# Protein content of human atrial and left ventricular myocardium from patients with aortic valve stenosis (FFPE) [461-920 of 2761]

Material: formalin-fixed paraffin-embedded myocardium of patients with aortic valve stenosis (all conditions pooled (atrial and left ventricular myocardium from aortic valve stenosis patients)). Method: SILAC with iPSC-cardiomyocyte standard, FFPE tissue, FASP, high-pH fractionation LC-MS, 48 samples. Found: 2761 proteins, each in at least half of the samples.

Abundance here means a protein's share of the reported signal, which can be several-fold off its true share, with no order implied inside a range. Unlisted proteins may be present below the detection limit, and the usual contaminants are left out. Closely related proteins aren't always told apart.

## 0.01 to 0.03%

| gene | name |
| --- | --- |
| A8K6Q8 | Transferrin receptor protein 1 |
| AARS1 | Alanine--tRNA ligase, cytoplasmic |
| AARS2 | Alanine--tRNA ligase, mitochondrial |
| ACAD8 | Isobutyryl-CoA dehydrogenase, mitochondrial |
| ACAD9 | Complex I assembly factor ACAD9, mitochondrial |
| ACADS | Short-chain specific acyl-CoA dehydrogenase, mitochondrial |
| ACTR2 | Actin-related protein 2 |
| ACTR3 | Actin-related protein 3 |
| ADD1 | Alpha-adducin |
| ADD3 | Gamma-adducin |
| ADPRHL1 | ADP-ribosylhydrolase like 1 |
| AKR1A1 | Aldo-keto reductase family 1 member A1 |
| ALDH3A2 | Aldehyde dehydrogenase family 3 member A2 |
| ANK2 | Ankyrin-2 |
| ANP32A | Acidic leucine-rich nuclear phosphoprotein 32 family member A |
| ANXA1 | Annexin A1 |
| ANXA7 | Annexin A7 |
| APCS | Serum amyloid P-component |
| APEH | Acylamino-acid-releasing enzyme |
| APOBEC2 | C->U-editing enzyme APOBEC-2 |
| ARHGAP1 | Rho GTPase-activating protein 1 |
| ARPC2 | Actin-related protein 2/3 complex subunit 2 |
| ARPC4 | Actin-related protein 2/3 complex subunit 4 |
| ASAH1 |  |
| ATAD3A | ATPase family AAA domain containing 3A |
| ATIC | Bifunctional purine biosynthesis protein ATIC |
| ATP1A2 | Sodium/potassium-transporting ATPase subunit alpha-2 |
| ATP1B1 | Sodium/potassium-transporting ATPase subunit beta-1 |
| ATP5IF1 | ATPase inhibitor, mitochondrial |
| ATP5MK | ATP synthase F(0) complex subunit k, mitochondrial |
| ATP5PF | ATP synthase peripheral stalk subunit F6, mitochondrial |
| B7ZA42 | cDNA, FLJ79056 |
| BCAP31 | B-cell receptor-associated protein 31 |
| BCKDHA | 2-oxoisovalerate dehydrogenase subunit alpha, mitochondrial |
| BHMT | Betaine--homocysteine S-methyltransferase 1 |
| BLVRB | Flavin reductase (NADPH) |
| BSG | Basigin |
| CALU | Calumenin |
| CAMK2D | Calcium/calmodulin-dependent protein kinase type II subunit delta |
| CAPN1 | Calpain-1 catalytic subunit |
| CAPN2 | Calpain-2 catalytic subunit |
| CAPZA2 | F-actin-capping protein subunit alpha-2 |
| CAPZB | F-actin-capping protein subunit beta |
| CAV1 | Caveolin-1 |
| CAVIN4 | Caveolae-associated protein 4 |
| CCAR2 | Cell cycle and apoptosis regulator protein 2 |
| CCDC141 | Coiled-coil domain-containing protein 141 |
| CD109 | CD109 antigen |
| CD36 | Platelet glycoprotein 4 |
| CDH2 | Cadherin-2 |
| CFL2 | Cofilin-2 |
| CKAP5 | Cytoskeleton-associated protein 5 |
| CLIC4 | Chloride intracellular channel protein 4 |
| CLTB | Clathrin light chain B |
| CNDP2 | Cytosolic non-specific dipeptidase |
| COL14A1 | Collagen alpha-1(XIV) chain |
| COPA | Coatomer subunit alpha |
| COQ5 | 2-methoxy-6-polyprenyl-1,4-benzoquinol methylase, mitochondrial |
| COX6C | Cytochrome c oxidase subunit 6C |
| CPNE1 | Copine-1 |
| CPNE3 | Copine-3 |
| CPT2 | Carnitine O-palmitoyltransferase 2, mitochondrial |
| CRAT | Carnitine O-acetyltransferase |
| CRIP2 | Cysteine-rich protein 2 |
| CSE1L | Exportin-2 |
| CTNNA1 | Catenin alpha-1 |
| CTSB | Cathepsin B |
| CYC1 | Cytochrome c1, heme protein, mitochondrial |
| DARS1 | Aspartate--tRNA ligase, cytoplasmic |
| DBI | Acyl-CoA-binding protein |
| DCTN1 | Dynactin subunit 1 |
| DCTN2 | Dynactin subunit 2 |
| DDAH2 | Putative hydrolase DDAH2 |
| DDB1 | DNA damage-binding protein 1 |
| DDX1 | ATP-dependent RNA helicase DDX1 |
| DDX39B | Spliceosome RNA helicase DDX39B |
| DDX5 | Probable ATP-dependent RNA helicase DDX5 |
| DEFA3/DEFA1 | Neutrophil defensin 3 |
| DHX15 | ATP-dependent RNA helicase DHX15 |
| DNM2 | Dynamin-2 |
| DSTN | Destrin |
| DYNLRB1/DYNLRB2 | Dynein light chain roadblock-type 1 |
| E5KLM1 | Dynamin-like GTPase OPA1, mitochondrial |
| ECI2 | Enoyl-CoA delta isomerase 2 |
| EEA1 | Early endosome antigen 1 |
| EEF1G | Elongation factor 1-gamma |
| EFTUD2 | 116 kDa U5 small nuclear ribonucleoprotein component |
| EHD1 | EH domain-containing protein 1 |
| EIF2S1 | Eukaryotic translation initiation factor 2 subunit 1 |
| EIF3A | Eukaryotic translation initiation factor 3 subunit A |
| EIF4E | Eukaryotic translation initiation factor 4E |
| EIF5A/EIF5AL1 | Eukaryotic translation initiation factor 5A-1 |
| EIF6 | Eukaryotic translation initiation factor 6 |
| ELAVL1 | ELAV-like protein 1 |
| ELOC | Elongin-C |
| ERLIN2 | Erlin-2 |
| ESD | S-formylglutathione hydrolase |
| ETFDH | Electron transfer flavoprotein-ubiquinone oxidoreductase, mitochondrial |
| FAHD2A/FAHD2B | Oxaloacetate tautomerase FAHD2A, mitochondrial |
| FAM162A | Protein FAM162A |
| FARP1 | FERM, ARHGEF and pleckstrin domain-containing protein 1 |
| FARSB | Phenylalanine--tRNA ligase beta subunit |
| FASN | Fatty acid synthase |
| FBLN2 | Fibulin-2 |
| FECH | Ferrochelatase, mitochondrial |
| FGA | Fibrinogen alpha chain |
| FGG | Fibrinogen gamma chain |
| FHL1 | Four and a half LIM domains protein 1 |
| FSCN1 | Fascin |
| FUBP1 | Far upstream element-binding protein 1 |
| FUBP3 | Far upstream element-binding protein 3 |
| FXR1 | RNA-binding protein FXR1 |
| GANAB | Neutral alpha-glucosidase AB |
| GBE1 | 1,4-alpha-glucan-branching enzyme |
| GDI1 | Rab GDP dissociation inhibitor alpha |
| GDI2 | Rab GDP dissociation inhibitor beta |
| GPC1 | Glypican-1 |
| GPD1L | Glycerol-3-phosphate dehydrogenase 1-like protein |
| GSTM3 | Glutathione S-transferase Mu 3 |
| GSTO1 | Glutathione S-transferase omega-1 |
| GSTP1 | Glutathione S-transferase P |
| GYG1 | Glycogenin-1 |
| GYS1 | Glycogen [starch] synthase, muscle |
| H1-10 | Histone H1.10 |
| HDGF | Hepatoma-derived growth factor |
| HDHD5 | Haloacid dehalogenase-like hydrolase domain-containing 5 |
| HIBADH | 3-hydroxyisobutyrate dehydrogenase, mitochondrial |
| HK2 | Hexokinase-2 |
| HMGB1 | High mobility group protein B1 |
| HMGB2 | High mobility group protein B2 |
| HMGN3 | High mobility group nucleosome-binding domain-containing protein 3 |
| HNRNPA0 | Heterogeneous nuclear ribonucleoprotein A0 |
| HNRNPAB | Heterogeneous nuclear ribonucleoprotein A/B |
| HNRNPF | Heterogeneous nuclear ribonucleoprotein F |
| HNRNPH2 | Heterogeneous nuclear ribonucleoprotein H2 |
| HNRNPH3 | Heterogeneous nuclear ribonucleoprotein H3 |
| HNRNPL | Heterogeneous nuclear ribonucleoprotein L |
| HNRNPR | Heterogeneous nuclear ribonucleoprotein R |
| HNRNPUL1 | Heterogeneous nuclear ribonucleoprotein U-like protein 1 |
| HNRNPUL2 | Heterogeneous nuclear ribonucleoprotein U-like protein 2 |
| HRC | Sarcoplasmic reticulum histidine-rich calcium-binding protein |
| HSD17B12 | Very-long-chain 3-oxoacyl-CoA reductase |
| HSD17B4 | Peroxisomal multifunctional enzyme type 2 |
| HSPA6/HSPA7 | Heat shock 70 kDa protein 6 |
| HSPB2 | Heat shock protein beta-2 |
| HYOU1 | Hypoxia up-regulated protein 1 |
| IARS1 | Isoleucine--tRNA ligase, cytoplasmic |
| IGF2BP1 | Insulin-like growth factor 2 mRNA-binding protein 1 |
| IGF2BP2 | Insulin-like growth factor 2 mRNA-binding protein 2 |
| IGHG2 | Immunoglobulin heavy constant gamma 2 |
| IGL@ | Beta-2-microglobulin |
| IMPA1 | Inositol monophosphatase 1 |
| IPO5 | Importin-5 |
| ISOC1 | Isochorismatase domain-containing protein 1 |
| ITGB1 | Integrin beta-1 |
| IVD | Isovaleryl-CoA dehydrogenase, mitochondrial |
| KARS1 | Lysine--tRNA ligase |
| KHSRP | Far upstream element-binding protein 2 |
| LAMA1 | Laminin subunit alpha-1 |
| LAMA4 | Laminin subunit alpha-4 |
| LETM1 | Mitochondrial proton/calcium exchanger protein |
| LGALS3 | Galectin-3 |
| LGALS3BP | Galectin-3-binding protein |
| LPP | Lipoma-preferred partner |
| LRBA | Lipopolysaccharide-responsive and beige-like anchor protein |
| LRRC47 | Leucine-rich repeat-containing protein 47 |
| LUC7L2 | Luc7-like protein |
| LUM | Lumican |
| MAOA | Amine oxidase [flavin-containing] A |
| MAPK1 | Mitogen-activated protein kinase 1 |
| MATN2 |  |
| MCCC1 | Methylcrotonoyl-CoA carboxylase subunit alpha, mitochondrial |
| MCCC2 | Methylcrotonoyl-CoA carboxylase beta chain, mitochondrial |
| ME2 | NAD-dependent malic enzyme, mitochondrial |
| MED23 | Mediator of RNA polymerase II transcription subunit 23 |
| MFAP5 | Microfibrillar-associated protein 5 |
| MFGE8 | Lactadherin |
| MFN2 | Mitofusin-2 |
| MICOS13 | MICOS complex subunit MIC13 |
| MYG1 | MYG1 exonuclease |
| MYH14 | Myosin-14 |
| MYL6 | Myosin light polypeptide 6 |
| MYLK3 | Myosin light chain kinase 3 |
| MYO18A | Unconventional myosin-XVIIIa |
| MYO1C | Unconventional myosin-Ic |
| MYOM3 | Myomesin-3 |
| NAP1L4 | Nucleosome assembly protein 1-like 4 |
| NDUFA10 | NADH dehydrogenase [ubiquinone] 1 alpha subcomplex subunit 10, mitochondrial |
| NDUFA13 | NADH dehydrogenase [ubiquinone] 1 alpha subcomplex subunit 13 |
| NDUFA2 | NADH dehydrogenase [ubiquinone] 1 alpha subcomplex subunit 2 |
| NDUFA4 | Cytochrome c oxidase subunit NDUFA4 |
| NDUFA7 | NADH dehydrogenase [ubiquinone] 1 alpha subcomplex subunit 7 |
| NDUFA8 | NADH dehydrogenase [ubiquinone] 1 alpha subcomplex subunit 8 |
| NDUFA9 | NADH dehydrogenase [ubiquinone] 1 alpha subcomplex subunit 9, mitochondrial |
| NDUFB10 | NADH dehydrogenase [ubiquinone] 1 beta subcomplex subunit 10 |
| NDUFB11 | NADH dehydrogenase [ubiquinone] 1 beta subcomplex subunit 11, mitochondrial |
| NDUFB3 | NADH dehydrogenase [ubiquinone] 1 beta subcomplex subunit 3 |
| NDUFB9 | NADH dehydrogenase [ubiquinone] 1 beta subcomplex subunit 9 |
| NDUFC2/NDUFC2-KCTD14 | NADH dehydrogenase [ubiquinone] 1 subunit C2 |
| NEDD8 | Ubiquitin-like protein NEDD8 |
| NEXN | Nexilin |
| NIPSNAP3A | Protein NipSnap homolog 3A |
| NME2 | Nucleoside diphosphate kinase B |
| NOP58 | Nucleolar protein 58 |
| NSFL1C | NSFL1 cofactor p47 |
| OBSL1 | Obscurin-like protein 1 |
| OGN | Mimecan |
| OPLAH | 5-oxoprolinase |
| OXSR1 | Serine/threonine-protein kinase OSR1 |
| PA2G4 | Proliferation-associated protein 2G4 |
| PALLD | Palladin |
| PCBP1 | Poly(rC)-binding protein 1 |
| PCMT1 | Protein-L-isoaspartate(D-aspartate) O-methyltransferase |
| PCNA | Proliferating cell nuclear antigen |
| PCYOX1 | Prenylcysteine oxidase 1 |
| PDCD6IP | Programmed cell death 6-interacting protein |
| PDK1 | [Pyruvate dehydrogenase (acetyl-transferring)] kinase isozyme 1, mitochondrial |
| PFDN1 | Prefoldin subunit 1 |
| PFKL | ATP-dependent 6-phosphofructokinase, liver type |
| PGAM2 | Phosphoglycerate mutase 2 |
| PGD | 6-phosphogluconate dehydrogenase, decarboxylating |
| PHGDH | D-3-phosphoglycerate dehydrogenase |
| PLIN3 | Perilipin-3 |
| PMPCB | Mitochondrial-processing peptidase subunit beta |
| PPP1CB | Serine/threonine-protein phosphatase PP1-beta catalytic subunit |
| PPP1R12A | Protein phosphatase 1 regulatory subunit 12A |
| PPP1R12B | Protein phosphatase 1 regulatory subunit 12B |
| PRDX4 | Peroxiredoxin-4 |
| PRELP | Prolargin |
| PRKAA2 | 5'-AMP-activated protein kinase catalytic subunit alpha-2 |
| PRKACA | cAMP-dependent protein kinase catalytic subunit alpha |
| PRKAR1A | cAMP-dependent protein kinase type I-alpha regulatory subunit |
| PRP4K | Serine/threonine-protein kinase PRP4 homolog |
| PRPF8 | Pre-mRNA-processing-splicing factor 8 |
| PRPH | Peripherin |
| PSIP1 | PC4 and SFRS1-interacting protein |
| PSMA1 | Proteasome subunit alpha type-1 |
| PSMA3 | Proteasome subunit alpha type-3 |
| PSMA4 | Proteasome subunit alpha type-4 |
| PSMA5 | Proteasome subunit alpha type-5 |
| PSMA6 | Proteasome subunit alpha type-6 |
| PSMA7 | Proteasome subunit alpha type-7 |
| PSMB1 | Proteasome subunit beta type-1 |
| PSMB3 | Proteasome subunit beta type-3 |
| PSMB4 | Proteasome subunit beta type-4 |
| PSMB6 | Proteasome subunit beta type-6 |
| PSMC1 | 26S proteasome regulatory subunit 4 |
| PSMC2 | 26S proteasome regulatory subunit 7 |
| PSMC3 | 26S proteasome regulatory subunit 6A |
| PSMC5 | 26S proteasome regulatory subunit 8 |
| PSMC6 | 26S proteasome regulatory subunit 10B |
| PSMD1 | 26S proteasome non-ATPase regulatory subunit 1 |
| PSMD11 | 26S proteasome non-ATPase regulatory subunit 11 |
| PSMD12 | 26S proteasome non-ATPase regulatory subunit 12 |
| PSMD13 | 26S proteasome non-ATPase regulatory subunit 13 |
| PSMD2 | 26S proteasome non-ATPase regulatory subunit 2 |
| PSMD6 | 26S proteasome non-ATPase regulatory subunit 6 |
| PSME1 | Proteasome activator complex subunit 1 |
| PSME2 | Proteasome activator complex subunit 2 |
| PTGFRN | Prostaglandin F2 receptor negative regulator |
| PTPN23 | Tyrosine-protein phosphatase non-receptor type 23 |
| QDPR | Dihydropteridine reductase |
| RAB11B/RAB11A | Ras-related protein Rab-11B |
| RAB21 | Ras-related protein Rab-21 |
| RAB6A | small monomeric GTPase |
| RAB7A | Ras-related protein Rab-7a |
| RAC1/RAC3/RAC2 | Ras-related C3 botulinum toxin substrate 1 |
| RACK1 | Small ribosomal subunit protein RACK1 |
| RAD23B | UV excision repair protein RAD23 homolog B |
| RALY | RNA-binding protein Raly |
| RARS1 | Arginine--tRNA ligase, cytoplasmic |
| RDH14 | Retinol dehydrogenase 14 |
| RNH1 | Ribonuclease inhibitor |
| RPL10A | Large ribosomal subunit protein uL1 |
| RPL12 | Large ribosomal subunit protein uL11 |
| RPL13 | Large ribosomal subunit protein eL13 |
| RPL13A | Large ribosomal subunit protein uL13 |
| RPL14 | Large ribosomal subunit protein eL14 |
| RPL15 | Large ribosomal subunit protein eL15 |
| RPL17 | Large ribosomal subunit protein uL22 |
| RPL18A | Large ribosomal subunit protein eL20 |
| RPL22 | Large ribosomal subunit protein eL22 |
| RPL23 | Large ribosomal subunit protein uL14 |
| RPL23A | Large ribosomal subunit protein uL23 |
| RPL26 | Large ribosomal subunit protein uL24 |
| RPL28 | Large ribosomal subunit protein eL28 |
| RPL3 | Large ribosomal subunit protein uL3 |
| RPL34 | Large ribosomal subunit protein eL34 |
| RPL35A | Large ribosomal subunit protein eL33 |
| RPL5 | Large ribosomal subunit protein uL18 |
| RPL8 | Large ribosomal subunit protein uL2 |
| RPN2 | Dolichyl-diphosphooligosaccharide--protein glycosyltransferase subunit 2 |
| RPS11 | Small ribosomal subunit protein uS17 |
| RPS12 | Small ribosomal subunit protein eS12 |
| RPS14 | Small ribosomal subunit protein uS11 |
| RPS15A | Small ribosomal subunit protein uS8 |
| RPS16 | Small ribosomal subunit protein uS9 |
| RPS18 | Small ribosomal subunit protein uS13 |
| RPS26/RPS26P11 | Small ribosomal subunit protein eS26 |
| RPS27 | Small ribosomal subunit protein eS27 |
| RPS5 | Small ribosomal subunit protein uS7 |
| RPS6 | Small ribosomal subunit protein eS6 |
| RPS7 | Small ribosomal subunit protein eS7 |
| RPS9 | Small ribosomal subunit protein uS4 |
| RRAS | Ras-related protein R-Ras |
| RRBP1 | Ribosome-binding protein 1 |
| RTCB | RNA-splicing ligase RtcB homolog |
| RUVBL1 | RuvB-like 1 |
| RUVBL2 | RuvB-like 2 |
| S100A1 | Protein S100-A1 |
| SAMM50 | Sorting and assembly machinery component 50 homolog |
| SDHB | Succinate dehydrogenase [ubiquinone] iron-sulfur subunit, mitochondrial |
| SEC22B | Vesicle-trafficking protein SEC22b |
| SELENBP1 | Methanethiol oxidase |
| SEPTIN11 | Septin-11 |
| SEPTIN2 | Septin-2 |
| SEPTIN5 | Septin-5 |
| SEPTIN7 | Septin-7 |
| SEPTIN9 | Septin-9 |
| SERPINB6 | Serpin B6 |
| SET/SETSIP | Protein SET |
| SF3B3 | Splicing factor 3B subunit 3 |
| SGCG | Gamma-sarcoglycan |
| SLC25A24 | Mitochondrial adenyl nucleotide antiporter SLC25A24 |
| SLC25A4 | ADP/ATP translocase 1 |
| SLC8A1 | Sodium/calcium exchanger 1 |
| SMC1A | Structural maintenance of chromosomes protein 1A |
| SMYD1 | Histone-lysine N-methyltransferase SMYD1 |
| SND1 | Staphylococcal nuclease domain-containing protein 1 |
| SNRPD2 | Small nuclear ribonucleoprotein Sm D2 |
| SNTA1 | Alpha-1-syntrophin |
| SNX2 | Sorting nexin-2 |
| SOD1 | Superoxide dismutase [Cu-Zn] |
| SORBS1 | Sorbin and SH3 domain-containing protein 1 |
| SORD | Sorbitol dehydrogenase |
| SRSF1 | Serine/arginine-rich splicing factor 1 |
| SRSF3 | Serine/arginine-rich splicing factor 3 |
| SSB | Lupus La protein |
| SSBP1 | Single-stranded DNA-binding protein, mitochondrial |
| STAT1 | Signal transducer and activator of transcription 1-alpha/beta |
| STBD1 | Starch-binding domain-containing protein 1 |
| STIP1 | Stress-induced-phosphoprotein 1 |
| STK26 | Serine/threonine-protein kinase 26 |
| STMN1 | Stathmin |
| STOML2 | Stomatin-like protein 2, mitochondrial |
| SUMO2 | Small ubiquitin-related modifier 2 |
| SUN2 | SUN domain-containing protein 2 |
| SYNCRIP | Heterogeneous nuclear ribonucleoprotein Q |
| SYNM | Synemin |
| TACC2 | Transforming acidic coiled-coil-containing protein 2 |
| TALDO1 | Transaldolase |
| TARDBP | TAR DNA-binding protein 43 |
| TBCA | Tubulin-specific chaperone A |
| TGFBI | Transforming growth factor-beta-induced protein ig-h3 |
| TIMM44 | Mitochondrial import inner membrane translocase subunit TIM44 |
| TMED10 | Transmembrane emp24 domain-containing protein 10 |
| TMEM65 | Transmembrane protein 65 |
| TMPO | Lamina-associated polypeptide 2, isoform alpha |
| TMSB4X | Thymosin beta-4 |
| TNPO1 | Transportin-1 |
| TOP2B | DNA topoisomerase 2-beta |
| TPP2 | Tripeptidyl-peptidase 2 |
| TPR | Nucleoprotein TPR |
| TRAP1 | Heat shock protein 75 kDa, mitochondrial |
| TST | Thiosulfate sulfurtransferase |
| TUBA8 | Tubulin alpha-8 chain |
| UBA3 | NEDD8-activating enzyme E1 catalytic subunit |
| UBE2N | Ubiquitin-conjugating enzyme E2 N |
| UBR4 | E3 ubiquitin-protein ligase UBR4 |
| UQCRH | Cytochrome b-c1 complex subunit 6, mitochondrial |
| UQCRQ | Cytochrome b-c1 complex subunit 8 |
| USO1 | General vesicular transport factor p115 |
| USP5 | Ubiquitin carboxyl-terminal hydrolase 5 |
| UTRN | Utrophin |
| VAT1 | Synaptic vesicle membrane protein VAT-1 homolog |
| VPS29 | Vacuolar protein sorting-associated protein 29 |
| XRCC5 | X-ray repair cross-complementing protein 5 |
| YARS1 | Tyrosine--tRNA ligase, cytoplasmic |
| YWHAB | 14-3-3 protein beta/alpha |
| YWHAH | 14-3-3 protein eta |
| YWHAQ | 14-3-3 protein theta |
| ZYX | Zyxin |

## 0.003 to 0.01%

| symbol | protein |
| --- | --- |
| AASS | Alpha-aminoadipic semialdehyde synthase, mitochondrial |
| ACTR1A | Alpha-centractin |
| AEBP1 | Adipocyte enhancer-binding protein 1 |
| AGRN | Agrin |
| ALDH1B1 | Aldehyde dehydrogenase X, mitochondrial |
| AMBP | Protein AMBP |
| AP1M1 | AP-1 complex subunit mu-1 |
| APMAP | Adipocyte plasma membrane-associated protein |
| ARG2 | Arginase-2, mitochondrial |
| ARMCX1 | Armadillo repeat-containing X-linked protein 1 |
| B4DSQ5 | Protein transport protein SEC23 |
| BDH1 | D-beta-hydroxybutyrate dehydrogenase, mitochondrial |
| CACNA2D1 | Voltage-dependent calcium channel subunit alpha-2/delta-1 |
| CLIC1 | Chloride intracellular channel protein 1 |
| COL15A1 | Collagen alpha-1(XV) chain |
| COX7A2 | Cytochrome c oxidase subunit 7A2, mitochondrial |
| CPSF6 | Cleavage and polyadenylation specificity factor subunit 6 |
| DAG1 | Dystroglycan 1 |
| DBN1 | Drebrin |
| DSG2 | Desmoglein-2 |
| DYSF | Dysferlin |
| EEF1B2 | Elongation factor 1-beta |
| EIF4A3 | Eukaryotic initiation factor 4A-III |
| GPX3 | Glutathione peroxidase 3 |
| GSR | Glutathione reductase, mitochondrial |
| GTF2I | General transcription factor II-I |
| H2AC6/H2AC25/H2AC4/… | Histone H2A type 1-C |
| HEXB | Beta-hexosaminidase subunit beta |
| HPX | Hemopexin |
| HSD17B8 | (3R)-3-hydroxyacyl-CoA dehydrogenase |
| LTBP1 | Latent-transforming growth factor beta-binding protein 1 |
| MRPS22 | Small ribosomal subunit protein mS22 |
| MTARC2 | Mitochondrial amidoxime reducing component 2 |
| MTCH2 | Mitochondrial carrier homolog 2 |
| MYH15 | Myosin-15 |
| MYH4 | Myosin-4 |
| NDUFA11 | NADH dehydrogenase [ubiquinone] 1 alpha subcomplex subunit 11 |
| NDUFA12 | NADH dehydrogenase [ubiquinone] 1 alpha subcomplex subunit 12 |
| NDUFA5 | NADH dehydrogenase [ubiquinone] 1 alpha subcomplex subunit 5 |
| NDUFB5 | NADH dehydrogenase [ubiquinone] 1 beta subcomplex subunit 5, mitochondrial |
| NUDC | Nuclear migration protein nudC |
| NUP93 | Nuclear pore complex protein Nup93 |
| PABPC1 | Polyadenylate-binding protein 1 |
| PAICS | Bifunctional phosphoribosylaminoimidazole carboxylase/phosphoribosylaminoimidazole succinocarboxamide synthetase |
| PAM | Peptidyl-glycine alpha-amidating monooxygenase |
| PDK3 | [Pyruvate dehydrogenase (acetyl-transferring)] kinase isozyme 3, mitochondrial |
| PLEKHA7 | Pleckstrin homology domain-containing family A member 7 |
| PLGRKT | Plasminogen receptor (KT) |
| PLXNB2 | Plexin-B2 |
| PPP2CA | Serine/threonine-protein phosphatase 2A catalytic subunit alpha isoform |
| PRKAG2 | 5'-AMP-activated protein kinase subunit gamma-2 |
| PRPF19 | Pre-mRNA-processing factor 19 |
| RAP1A | Ras-related protein Rap-1A |
| RPL11 | Large ribosomal subunit protein uL5 |
| RPL27A | Large ribosomal subunit protein uL15 |
| RPL35 | Large ribosomal subunit protein uL29 |
| RPS10/RPS10P5 | Small ribosomal subunit protein eS10 |
| RPS21 | Small ribosomal subunit protein eS21 |
| RPS23 | Small ribosomal subunit protein uS12 |
| SCARB2 | Lysosome membrane protein 2 |
| SCFD1 | Sec1 family domain-containing protein 1 |
| SCRN1 | Secernin-1 |
| SF3B2 | Splicing factor 3B subunit 2 |
| SFXN3 | Sideroflexin-3 |
| SLC25A1 | Tricarboxylate transport protein, mitochondrial |
| SMARCC2 | SWI/SNF complex subunit SMARCC2 |
| SNRPD1 | Small nuclear ribonucleoprotein Sm D1 |
| SRRM2 | Serine/arginine repetitive matrix protein 2 |
| SRSF2 | Serine/arginine-rich splicing factor 2 |
| SYNE2 | Nesprin-2 |
| TKT | Transketolase |
| TMEM109 | Voltage-gated monoatomic cation channel TMEM109 |
| TPM3 | Tropomyosin alpha-3 chain |
| TXN | Thioredoxin |
| VAPA | Vesicle-associated membrane protein-associated protein A |
| VAPB | Vesicle-associated membrane protein-associated protein B/C |
| YBX1 | Y-box-binding protein 1 |
| YIF1B | Protein YIF1B |